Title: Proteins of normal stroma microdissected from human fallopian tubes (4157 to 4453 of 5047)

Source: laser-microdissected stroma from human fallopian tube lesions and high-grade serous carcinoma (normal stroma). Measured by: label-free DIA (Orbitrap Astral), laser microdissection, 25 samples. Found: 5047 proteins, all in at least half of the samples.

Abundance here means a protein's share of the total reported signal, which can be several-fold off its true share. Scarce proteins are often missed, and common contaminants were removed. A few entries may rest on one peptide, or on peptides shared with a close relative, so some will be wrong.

Rank	Gene	Protein	Share (ppm)
4157	RBKS	Ribokinase	12
4158	EHBP1	EH domain-binding protein 1	12
4159	CAMP	Cathelicidin antimicrobial peptide	12
4160	N4BP1	NEDD4-binding protein 1	12
4161	PDPK1/PDPK2P	3-phosphoinositide-dependent protein kinase 1	12
4162	PLVAP	Plasmalemma vesicle-associated protein	12
4163	RXRA	Retinoic acid receptor RXR-alpha	12
4164	NRBP2	Nuclear receptor-binding protein 2	12
4165	NCF4	Neutrophil cytosol factor 4	12
4166	PSME3	Proteasome activator complex subunit 3	12
4167	MAN1A1	Mannosyl-oligosaccharide 1,2-alpha-mannosidase IA	12
4168	THTPA	Thiamine-triphosphatase	12
4169	TATDN1	Deoxyribonuclease TATDN1	12
4170	SMG1	Serine/threonine-protein kinase SMG1	12
4171	GLT8D2	Glycosyltransferase 8 domain-containing protein 2	12
4172	INTS9	Integrator complex subunit 9	12
4173	MPDU1	Mannose-P-dolichol utilization defect 1 protein	12
4174	HKDC1	Hexokinase HKDC1	12
4175	ITM2B	Integral membrane protein 2B	12
4176	DDX41	Probable ATP-dependent RNA helicase DDX41	12
4177	POFUT2	GDP-fucose protein O-fucosyltransferase 2	12
4178	PLA2G4C	Cytosolic phospholipase A2 gamma	12
4179	AKT1S1	Proline-rich AKT1 substrate 1	12
4180	DENND10P1/DENND10	Putative DENN domain-containing protein 10 B	12
4181	C1orf198	Uncharacterized protein C1orf198	12
4182	OTUD4	OTU domain-containing protein 4	12
4183	ANAPC7	Anaphase-promoting complex subunit 7	12
4184	COQ9	Ubiquinone biosynthesis protein COQ9, mitochondrial	12
4185	ITPK1	Inositol-tetrakisphosphate 1-kinase	12
4186	TM9SF1	Transmembrane 9 superfamily member 1	12
4187	SCIN	Scinderin	12
4188	ALG12	Dol-P-Man:Man(7)GlcNAc(2)-PP-Dol alpha-1,6-mannosyltransferase	12
4189	CCZ1B/CCZ1	Vacuolar fusion protein CCZ1 homolog B	12
4190	ABCB1	ATP-dependent translocase ABCB1	12
4191	ENSA	Alpha-endosulfine	12
4192	ACOT8	Acyl-coenzyme A thioesterase 8	12
4193	MRPL20	Large ribosomal subunit protein bL20m	12
4194	PPM1A	Protein phosphatase 1A	12
4195	ERGIC3	Endoplasmic reticulum-Golgi intermediate compartment protein 3	12
4196	MCM3	DNA replication licensing factor MCM3	12
4197	ALDH1L2	Mitochondrial 10-formyltetrahydrofolate dehydrogenase	12
4198	MEST	Mesoderm-specific transcript homolog protein	12
4199	WDR13	WD repeat-containing protein 13	12
4200	DUSP12	Dual specificity protein phosphatase 12	12
4201	COQ7	NADPH-dependent 3-demethoxyubiquinone 3-hydroxylase, mitochondrial	12
4202	DMAC2L	ATP synthase subunit s, mitochondrial	12
4203	LRCH3	DISP complex protein LRCH3	12
4204	LRCH4	Leucine-rich repeat and calponin homology domain-containing protein 4	12
4205	RBM26	RNA-binding protein 26	12
4206	HIP1R	Huntingtin-interacting protein 1-related protein	12
4207	PCIF1	mRNA (2'-O-methyladenosine-N(6)-)-methyltransferase	12
4208	ATXN2L	Ataxin-2-like protein	12
4209	ARHGAP26	Rho GTPase-activating protein 26	12
4210	INTS5	Integrator complex subunit 5	12
4211	MT-ND2	NADH-ubiquinone oxidoreductase chain 2	12
4212	ZNHIT2	Zinc finger HIT domain-containing protein 2	12
4213	MRPL10	Large ribosomal subunit protein uL10m	11
4214	RAPGEF1	Rap guanine nucleotide exchange factor 1	11
4215	FBXW8	F-box/WD repeat-containing protein 8	11
4216	SESTD1	SEC14 domain and spectrin repeat-containing protein 1	11
4217	WNT4	Protein Wnt-4	11
4218	BECN1	Beclin-1	11
4219	INPP4B	Inositol polyphosphate 4-phosphatase type II	11
4220	FSTL1	Follistatin-related protein 1	11
4221	ADCY3	Adenylate cyclase type 3	11
4222	JPH2	Junctophilin-2	11
4223	ADRM1	Proteasomal ubiquitin receptor ADRM1	11
4224	VEZF1	Vascular endothelial zinc finger 1	11
4225	MRPL44	Large ribosomal subunit protein mL44	11
4226	PORCN	Protein-serine O-palmitoleoyltransferase porcupine	11
4227	INPP5K	Inositol polyphosphate 5-phosphatase K	11
4228	SRPRB	Signal recognition particle receptor subunit beta	11
4229	GASK1B	Golgi-associated kinase 1B	11
4230	SNF8	Vacuolar-sorting protein SNF8	11
4231	USP48	Ubiquitin carboxyl-terminal hydrolase 48	11
4232	IFT56	Intraflagellar transport protein 56	11
4233	POLR1B	DNA-directed RNA polymerase I subunit RPA2	11
4234	DLC1	Rho GTPase-activating protein 7	11
4235	CAND2	Cullin-associated NEDD8-dissociated protein 2	11
4236	ARHGAP21	Rho GTPase-activating protein 21	11
4237	HABP4	Intracellular hyaluronan-binding protein 4	11
4238	PITPNC1	Cytoplasmic phosphatidylinositol transfer protein 1	11
4239	MAPK9	Mitogen-activated protein kinase 9	11
4240	ODR4	Protein odr-4 homolog	11
4241	VTI1B	Vesicle transport through interaction with t-SNAREs homolog 1B	11
4242	TRIM5	Tripartite motif-containing protein 5	11
4243	SLC12A7	Solute carrier family 12 member 7	11
4244	SYK	Tyrosine-protein kinase SYK	11
4245	NDUFB11	NADH dehydrogenase [ubiquinone] 1 beta subcomplex subunit 11, mitochondrial	11
4246	TMEM132C	Transmembrane protein 132C	11
4247	ATP11A	Phospholipid-transporting ATPase IH	11
4248	POLD1	DNA polymerase delta catalytic subunit	11
4249	IFIT2	Interferon-induced protein with tetratricopeptide repeats 2	11
4250	MKRN2	E3 ubiquitin-protein ligase makorin-2	11
4251	CYRIA	CYFIP-related Rac1 interactor A	11
4252	PLEKHF1	Pleckstrin homology domain-containing family F member 1	11
4253	H2AC4/H2AC25/H2AC6	Histone H2A type 1-B/E	11
4254	TP53I11	Tumor protein p53-inducible protein 11	11
4255	FUT8	Alpha-(1,6)-fucosyltransferase	11
4256	RAP1GDS1	Rap1 GTPase-GDP dissociation stimulator 1	11
4257	FCHSD1	F-BAR and double SH3 domains protein 1	11
4258	FHL3	Four and a half LIM domains protein 3	11
4259	CTSS	Cathepsin S	11
4260	RBM15B	Putative RNA-binding protein 15B	11
4261	NAPG	Gamma-soluble NSF attachment protein	11
4262	SAMD1	Sterile alpha motif domain-containing protein 1	11
4263	NLGN3	Neuroligin-3	11
4264	RBM24/RBM38	RNA-binding protein 24	11
4265	CCDC90B	Coiled-coil domain-containing protein 90B, mitochondrial	11
4266	DDX20	Probable ATP-dependent RNA helicase DDX20	11
4267	CARD19	Caspase recruitment domain-containing protein 19	11
4268	UBR1	E3 ubiquitin-protein ligase UBR1	11
4269	SMPD1	Sphingomyelin phosphodiesterase	11
4270	EPS8L1	Epidermal growth factor receptor kinase substrate 8-like protein 1	11
4271	RBSN	Rabenosyn-5	11
4272	ATP6V1C1	V-type proton ATPase subunit C 1	11
4273	PTPRM	Receptor-type tyrosine-protein phosphatase mu	11
4274	TIMM8B	Mitochondrial import inner membrane translocase subunit Tim8 B	11
4275	PIEZO1	Piezo-type mechanosensitive ion channel component 1	11
4276	ZBTB4	Zinc finger and BTB domain-containing protein 4	11
4277	DAPL1	Death-associated protein-like 1	11
4278	VAV2	Guanine nucleotide exchange factor VAV2	11
4279	KLHL22	Kelch-like protein 22	11
4280	TAF6	Transcription initiation factor TFIID subunit 6	11
4281	SRSF11	Serine/arginine-rich splicing factor 11	11
4282	KBTBD6	Kelch repeat and BTB domain-containing protein 6	11
4283	RPL19	Large ribosomal subunit protein eL19	11
4284	PRH1	Salivary acidic proline-rich phosphoprotein 1/2	11
4285	OS9	Protein OS-9	11
4286	MRPL43	Large ribosomal subunit protein mL43	11
4287	NDUFA3	NADH dehydrogenase [ubiquinone] 1 alpha subcomplex subunit 3	11
4288	SDF4	45 kDa calcium-binding protein	11
4289	DHX8	ATP-dependent RNA helicase DHX8	11
4290	INSR	Insulin receptor	11
4291	SCAF1	Splicing factor, arginine/serine-rich 19	11
4292	ATPAF2	ATP synthase mitochondrial F1 complex assembly factor 2	11
4293	MRPL23	Large ribosomal subunit protein uL23m	11
4294	INTS3	Integrator complex subunit 3	11
4295	POLR2H	DNA-directed RNA polymerases I, II, and III subunit RPABC3	11
4296	CLPB	Mitochondrial disaggregase	11
4297	BCR	Breakpoint cluster region protein	11
4298	CRYBG1	Beta/gamma crystallin domain-containing protein 1	11
4299	SLIT2	Slit homolog 2 protein	11
4300	RAB3IL1	Guanine nucleotide exchange factor for Rab-3A	11
4301	DOCK10	Dedicator of cytokinesis protein 10	11
4302	MGP	Matrix Gla protein	11
4303	EIF4E2	Eukaryotic translation initiation factor 4E type 2	11
4304	BRD1	Bromodomain-containing protein 1	11
4305	ATAD3B	ATPase family AAA domain-containing protein 3B	11
4306	RNF214	RING finger protein 214	11
4307	CCDC12	Coiled-coil domain-containing protein 12	11
4308	CAPNS2	Calpain small subunit 2	11
4309	JUND	Transcription factor JunD	11
4310	NEDD4	E3 ubiquitin-protein ligase NEDD4	11
4311	DCP1A	mRNA-decapping enzyme 1A	10
4312	VANGL1	Vang-like protein 1	10
4313	PES1	Pescadillo homolog	10
4314	GDA	Guanine deaminase	10
4315	QPCTL	Glutaminyl-peptide cyclotransferase-like protein	10
4316	TSR1	Pre-rRNA-processing protein TSR1 homolog	10
4317	NCF2	Neutrophil cytosol factor 2	10
4318	ACYP2	Acylphosphatase-2	10
4319	NOP10	H/ACA ribonucleoprotein complex subunit 3	10
4320	PCYOX1L	Prenylcysteine oxidase 1-like	10
4321	TYK2	Non-receptor tyrosine-protein kinase TYK2	10
4322	PUDP	Pseudouridine-5'-phosphatase	10
4323	SIRT1	NAD-dependent protein deacetylase sirtuin-1	10
4324	DUS3L	tRNA-dihydrouridine(47) synthase [NAD(P)(+)]-like	10
4325	PON2	Serum paraoxonase/arylesterase 2	10
4326	MTMR1	Phosphatidylinositol-3-phosphate phosphatase MTMR1	10
4327	XPO4	Exportin-4	10
4328	AFAP1L2	Actin filament-associated protein 1-like 2	10
4329	FUT11	GDP-fucose protein O-fucosyltransferase 4	10
4330	PREX1	Phosphatidylinositol 3,4,5-trisphosphate-dependent Rac exchanger 1 protein	10
4331	CYP2S1	Cytochrome P450 2S1	10
4332	PDK1	[Pyruvate dehydrogenase (acetyl-transferring)] kinase isozyme 1, mitochondrial	10
4333	MAN1B1	Endoplasmic reticulum mannosyl-oligosaccharide 1,2-alpha-mannosidase	10
4334	COMTD1	Catechol O-methyltransferase domain-containing protein 1	10
4335	SUPV3L1	ATP-dependent RNA helicase SUPV3L1, mitochondrial	10
4336	SGCB	Beta-sarcoglycan	10
4337	PXK	PX domain-containing protein kinase-like protein	10
4338	MIF4GD	MIF4G domain-containing protein	10
4339	MYCBP	c-Myc-binding protein	10
4340	FMC1	Protein FMC1 homolog	10
4341	BCL2	Apoptosis regulator Bcl-2	10
4342	DNTTIP1	Deoxynucleotidyltransferase terminal-interacting protein 1	10
4343	MMP2	72 kDa type IV collagenase	10
4344	TBRG4	FAST kinase domain-containing protein 4	10
4345	NOTCH2	Neurogenic locus notch homolog protein 2	10
4346	GPT	Alanine aminotransferase 1	10
4347	HIKESHI	Protein Hikeshi	10
4348	FGD4	FYVE, RhoGEF and PH domain-containing protein 4	10
4349	ATG16L1	Autophagy-related protein 16-1	10
4350	SEPSECS	O-phosphoseryl-tRNA(Sec) selenium transferase	10
4351	SOS1	Son of sevenless homolog 1	10
4352	DENND2A	DENN domain-containing protein 2A	10
4353	ATXN7L3B	Ataxin-7-like protein 3B	10
4354	ARID1B	AT-rich interactive domain-containing protein 1B	10
4355	NUDT8	Mitochondrial coenzyme A diphosphatase NUDT8	10
4356	LARS2	Leucine--tRNA ligase, mitochondrial	10
4357	MSRB3	Methionine-R-sulfoxide reductase B3	10
4358	MIDEAS	Mitotic deacetylase-associated SANT domain protein	10
4359	CEP135	Centrosomal protein of 135 kDa	10
4360	MPC2	Mitochondrial pyruvate carrier 2	10
4361	MGMT	Methylated-DNA--protein-cysteine methyltransferase	10
4362	AXL	Tyrosine-protein kinase receptor UFO	10
4363	ACP3	Prostatic acid phosphatase	10
4364	ACSM3	Acyl-coenzyme A synthetase ACSM3, mitochondrial	10
4365	PANK2	Pantothenate kinase 2, mitochondrial	10
4366	CGNL1	Cingulin-like protein 1	10
4367	MTHFR	Methylenetetrahydrofolate reductase (NADPH)	10
4368	ITPR2	Inositol 1,4,5-trisphosphate-gated calcium channel ITPR2	10
4369	BOP1	Ribosome biogenesis protein BOP1	10
4370	SGPL1	Sphingosine-1-phosphate lyase 1	10
4371	UBE2R2	Ubiquitin-conjugating enzyme E2 R2	9.9
4372	TBCC	Tubulin-specific chaperone C	9.9
4373	LPGAT1	Acyl-CoA:lysophosphatidylglycerol acyltransferase 1	9.9
4374	RELCH	RAB11-binding protein RELCH	9.9
4375	SPEN	Msx2-interacting protein	9.9
4376	GMEB2	Glucocorticoid modulatory element-binding protein 2	9.9
4377	CAPN7	Calpain-7	9.9
4378	VAMP3	Vesicle-associated membrane protein 3	9.9
4379	HLA-DQB1	HLA class II histocompatibility antigen, DQ beta 1 chain	9.9
4380	NT5DC1	5'-nucleotidase domain-containing protein 1	9.9
4381	PHAX	Phosphorylated adapter RNA export protein	9.9
4382	GDPD3	Lysophospholipase D GDPD3	9.9
4383	PARVG	Gamma-parvin	9.9
4384	PPP4R1	Serine/threonine-protein phosphatase 4 regulatory subunit 1	9.9
4385	HSPB7	Heat shock protein beta-7	9.9
4386	FLT1	Vascular endothelial growth factor receptor 1	9.8
4387	BAG1	BAG family molecular chaperone regulator 1	9.8
4388	CNOT7	CCR4-NOT transcription complex subunit 7	9.8
4389	MYCT1	Myc target protein 1	9.8
4390	APOOL	MICOS complex subunit MIC27	9.8
4391	USP25	Ubiquitin carboxyl-terminal hydrolase 25	9.8
4392	RMC1	Regulator of MON1-CCZ1 complex	9.8
4393	SPAG7	Sperm-associated antigen 7	9.8
4394	RGN	Regucalcin	9.8
4395	PRPF39	Pre-mRNA-processing factor 39	9.7
4396	RRP12	RRP12-like protein	9.7
4397	EPB41L5	Band 4.1-like protein 5	9.7
4398	FLYWCH2	FLYWCH family member 2	9.7
4399	KIFAP3	Kinesin-associated protein 3	9.7
4400	CUL4A	Cullin-4A	9.7
4401	PUM2	Pumilio homolog 2	9.6
4402	TANK	TRAF family member-associated NF-kappa-B activator	9.6
4403	GSTZ1	Maleylacetoacetate isomerase	9.6
4404	AP5B1	AP-5 complex subunit beta-1	9.6
4405	AMFR	E3 ubiquitin-protein ligase AMFR	9.6
4406	DCPS	m7GpppX diphosphatase	9.6
4407	MICAL3	[F-actin]-monooxygenase MICAL3	9.6
4408	MAIP1	m-AAA protease-interacting protein 1, mitochondrial	9.6
4409	ANKRD13A	Ankyrin repeat domain-containing protein 13A	9.5
4410	VPS41	Vacuolar protein sorting-associated protein 41 homolog	9.5
4411	STK11IP	Serine/threonine-protein kinase 11-interacting protein	9.5
4412	E2F4	Transcription factor E2F4	9.5
4413	GIMAP1	GTPase IMAP family member 1	9.5
4414	DIMT1	Dimethyladenosine transferase	9.5
4415	MIPEP	Mitochondrial intermediate peptidase	9.5
4416	CAMK1	Calcium/calmodulin-dependent protein kinase type 1	9.5
4417	EGLN1	Egl nine homolog 1	9.5
4418	BCCIP	BRCA2 and CDKN1A-interacting protein	9.5
4419	MKKS	Alternative protein MKKS	9.5
4420	APOL2	Apolipoprotein L2	9.5
4421	COG8	Conserved oligomeric Golgi complex subunit 8	9.5
4422	GPCPD1	Glycerophosphocholine phosphodiesterase GPCPD1	9.5
4423	CWC22	Pre-mRNA-splicing factor CWC22 homolog	9.5
4424	STAMBP	STAM-binding protein	9.4
4425	COG2	Conserved oligomeric Golgi complex subunit 2	9.4
4426	RBM22	Pre-mRNA-splicing factor RBM22	9.4
4427	PCNT	Pericentrin	9.4
4428	TOR1B	Torsin-1B	9.4
4429	MTHFD1L	Monofunctional C1-tetrahydrofolate synthase, mitochondrial	9.4
4430	LSM14B	Protein LSM14 homolog B	9.4
4431	MT-ND5	NADH-ubiquinone oxidoreductase chain 5	9.4
4432	WDR12	Ribosome biogenesis protein WDR12	9.4
4433	NDC1	Nucleoporin NDC1	9.4
4434	CCDC9	Coiled-coil domain-containing protein 9	9.4
4435	GALNS	N-acetylgalactosamine-6-sulfatase	9.4
4436	WIPI2	WD repeat domain phosphoinositide-interacting protein 2	9.4
4437	LGALS8	Galectin-8	9.3
4438	TMEM126A	Transmembrane protein 126A	9.3
4439	B4GALT1	Beta-1,4-galactosyltransferase 1	9.3
4440	NKIRAS2	NF-kappa-B inhibitor-interacting Ras-like protein 2	9.3
4441	TRAPPC1	Trafficking protein particle complex subunit 1	9.3
4442	MPDZ	Multiple PDZ domain protein	9.3
4443	METTL3	N(6)-adenosine-methyltransferase catalytic subunit METTL3	9.3
4444	TMEM11	Transmembrane protein 11, mitochondrial	9.3
4445	SLC29A1	Equilibrative nucleoside transporter 1	9.3
4446	GATC	Glutamyl-tRNA(Gln) amidotransferase subunit C, mitochondrial	9.3
4447	ATG2B	Autophagy-related protein 2 homolog B	9.3
4448	MRPL39	Large ribosomal subunit protein mL39	9.3
4449	MRPL46	Large ribosomal subunit protein mL46	9.3
4450	ARHGAP12	Rho GTPase-activating protein 12	9.3
4451	LAMC3	Laminin subunit gamma-3	9.2
4452	POLR1A	DNA-directed RNA polymerase I subunit RPA1	9.2
4453	NMI	N-myc-interactor	9.2